Title: Protein content of the laser-microdissected superficial zone of human knee articular cartilage

Knee articular cartilage from older men without osteoarthritis and from osteoarthritis patients having total knee replacement was cryosectioned, and the superficial zone at the joint surface was cut out by laser microdissection and digested in place for label-free LC-MS/MS. Cartilage has no blood vessels, and chondrocytes are its only cells, so most of its protein is extracellular matrix. The superficial zone faces the synovial fluid and is where the lubricating glycoprotein lubricin (PRG4) is secreted. Healthy and osteoarthritic samples are pooled here.

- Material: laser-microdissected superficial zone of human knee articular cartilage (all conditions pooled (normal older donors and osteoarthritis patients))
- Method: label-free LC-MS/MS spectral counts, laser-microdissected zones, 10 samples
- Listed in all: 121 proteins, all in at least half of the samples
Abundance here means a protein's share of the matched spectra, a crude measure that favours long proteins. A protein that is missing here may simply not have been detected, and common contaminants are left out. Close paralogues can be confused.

gene name	protein name	amount (%)	found in
COL6A3	Collagen alpha-3(VI) chain	7.3	10/10
FN1	Fibronectin	6.7	10/10
ACAN	Aggrecan core protein	4.4	10/10
ALB	Albumin	4.2	10/10
COMP	Cartilage oligomeric matrix protein	4	10/10
BGN	Biglycan	3.9	10/10
COL2A1	Collagen alpha-1(II) chain	3.5	10/10
COL12A1	Collagen alpha-1(XII) chain	2.9	10/10
DCN	Decorin	2.8	10/10
CILP	Cartilage intermediate layer protein 1	2.8	10/10
TNC	Tenascin	2.4	8/10
COL6A1	Collagen alpha-1(VI) chain	2.4	10/10
VIM	Vimentin	2.1	10/10
CILP2	Cartilage intermediate layer protein 2	2.1	10/10
PRELP	Prolargin	2.1	10/10
HAPLN1	Hyaluronan and proteoglycan link protein 1	1.7	10/10
COL6A2	Collagen alpha-2(VI) chain	1.6	10/10
LUM	Lumican	1.6	10/10
FGA	Fibrinogen alpha chain	1.3	8/10
FMOD	Fibromodulin	1.3	10/10
VTN	Vitronectin	1.3	10/10
P0DOX5	Immunoglobulin gamma-1 heavy chain	1.1	10/10
TGFBI	Transforming growth factor-beta-induced protein ig-h3	1.1	10/10
C3	Complement C3	1.1	10/10
TNXB	Tenascin-X	1.1	8/10
APCS	Serum amyloid P-component	1.1	10/10
FBN1	Fibrillin-1	0.98	8/10
THBS1	Thrombospondin-1	0.91	9/10
FGB	Fibrinogen beta chain	0.9	10/10
APOE	Apolipoprotein E	0.88	10/10
SRPX2	Sushi repeat-containing protein SRPX2	0.87	10/10
COL1A1	Collagen alpha-1(I) chain	0.87	10/10
OGN	Mimecan	0.86	10/10
CLU	Clusterin	0.85	10/10
ANXA2	Annexin A2	0.79	10/10
ACTB	Actin, cytoplasmic 1	0.76	10/10
PRG4	Proteoglycan 4	0.75	10/10
MMP3	Stromelysin-1	0.73	10/10
TF	Serotransferrin	0.65	6/10
FGG	Fibrinogen gamma chain	0.64	10/10
MFGE8	Lactadherin	0.6	10/10
SERPINF1	Pigment epithelium-derived factor	0.59	9/10
SOD3	Extracellular superoxide dismutase [Cu-Zn]	0.57	10/10
H4C1	Histone H4	0.55	10/10
HP	Haptoglobin	0.52	5/10
PKM	Pyruvate kinase PKM	0.52	10/10
IGHG2	Immunoglobulin heavy constant gamma 2	0.51	10/10
AMBP	Protein AMBP	0.51	10/10
ABI3BP	Target of Nesh-SH3	0.46	8/10
COL1A2	Collagen alpha-2(I) chain	0.44	10/10
ANXA5	Annexin A5	0.43	9/10
C1QB	Complement C1q subcomponent subunit B	0.41	9/10
HTRA1	Serine protease HTRA1	0.41	10/10
COL3A1	Collagen alpha-1(III) chain	0.39	8/10
C4A	Complement C4-A	0.38	9/10
ASPN	Asporin	0.37	10/10
CHAD	Chondroadherin	0.37	10/10
IGKC	Immunoglobulin kappa constant	0.36	9/10
COL9A2	Collagen alpha-2(IX) chain	0.36	10/10
GAPDH	Glyceraldehyde-3-phosphate dehydrogenase	0.35	9/10
SERPINA3	Alpha-1-antichymotrypsin	0.35	5/10
GSN	Gelsolin	0.34	8/10
IGHA1	Immunoglobulin heavy constant alpha 1	0.33	6/10
THBS4	Thrombospondin-4	0.33	9/10
SERPINA1	Alpha-1-antitrypsin	0.32	5/10
PRDX1	Peroxiredoxin-1	0.29	9/10
ENO1	Alpha-enolase	0.28	8/10
C9	Complement component C9	0.26	9/10
H3-3A	Histone H3.3	0.26	10/10
ANXA1	Annexin A1	0.25	10/10
PCOLCE2	Procollagen C-endopeptidase enhancer 2	0.24	10/10
LDHA	L-lactate dehydrogenase A chain	0.23	9/10
CFH	Complement factor H	0.23	8/10
ANXA6	Annexin A6	0.22	8/10
PGK1	Phosphoglycerate kinase 1	0.22	7/10
C1QC	Complement C1q subcomponent subunit C	0.21	8/10
H2BC26	Histone H2B type 3-B	0.2	10/10
UBA52	Ubiquitin-ribosomal protein eL40 fusion protein	0.2	9/10
HPX	Hemopexin	0.19	5/10
ORM1	Alpha-1-acid glycoprotein 1	0.19	5/10
MGP	Matrix Gla protein	0.18	10/10
LMNA	Prelamin-A/C	0.18	9/10
HSPG2	Basement membrane-specific heparan sulfate proteoglycan core protein	0.18	7/10
P0DOX8	Immunoglobulin lambda-1 light chain	0.17	7/10
HSPA1A	Heat shock 70 kDa protein 1A	0.17	8/10
CLEC3B	Tetranectin	0.16	8/10
MSN	Moesin	0.16	7/10
ANXA4	Annexin A4	0.16	7/10
TTR	Transthyretin	0.15	5/10
LYZ	Lysozyme C	0.15	10/10
APOH	Beta-2-glycoprotein 1	0.12	7/10
FBLN1	Fibulin-1	0.12	5/10
PCOLCE	Procollagen C-endopeptidase enhancer 1	0.12	7/10
PLA2G2A	Phospholipase A2, membrane associated	0.12	10/10
EEF1A1	Elongation factor 1-alpha 1	0.11	7/10
ANG	Angiogenin	0.11	7/10
H2AC4/H2AC1	Histone H2A type 1-B/E	0.11	10/10
TPI1	Triosephosphate isomerase	0.1	6/10
COL5A2	Collagen alpha-2(V) chain	0.1	8/10
ITIH1	Inter-alpha-trypsin inhibitor heavy chain H1	0.097	7/10
RAB8A	Ras-related protein Rab-8A	0.094	7/10
TUBA1B	Tubulin alpha-1B chain	0.09	6/10
COL11A2	Collagen alpha-2(XI) chain	0.08	6/10
AHNAK	Neuroblast differentiation-associated protein AHNAK	0.079	5/10
YWHAZ	14-3-3 protein zeta/delta	0.075	7/10
GSTP1	Glutathione S-transferase P	0.072	6/10
CALM1	Calmodulin-1	0.07	7/10
APOA1	Apolipoprotein A-I	0.066	5/10
PRDX2	Peroxiredoxin-2	0.066	5/10
CP	Ceruloplasmin	0.064	5/10
LGALS1	Galectin-1	0.063	6/10
RAC2	Ras-related C3 botulinum toxin substrate 2	0.062	6/10
IGHG4	Immunoglobulin heavy constant gamma 4	0.057	5/10
PPIA	Peptidyl-prolyl cis-trans isomerase A	0.054	5/10
FTL	Ferritin light chain	0.053	5/10
SRPX	Sushi repeat-containing protein SRPX	0.048	5/10
CD47	Leukocyte surface antigen CD47	0.047	5/10
VIT	Vitrin	0.046	5/10
GNAI2	Guanine nucleotide-binding protein G(i) subunit alpha-2	0.046	5/10
S100A6	Protein S100-A6	0.043	5/10
PDIA3	Protein disulfide-isomerase A3	0.04	5/10

Matrix proteins lead the list: collagen VI chains, fibronectin, aggrecan, COMP, biglycan and type II collagen, together with small leucine-rich proteoglycans such as decorin, lumican, fibromodulin and prolargin. Plasma proteins, including albumin, fibrinogen chains, complement C3 and immunoglobulin, are also prominent. They probably come from synovial fluid bathing the joint surface, or from blood at the cut surface, and not from the chondrocytes.